SM 41:2;O3

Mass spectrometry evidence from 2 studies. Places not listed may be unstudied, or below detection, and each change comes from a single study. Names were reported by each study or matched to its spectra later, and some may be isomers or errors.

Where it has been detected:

  blood (Homo sapiens) — 1 study
  liver (Mus musculus) — 1 study
  small intestine (Mus musculus) — 1 study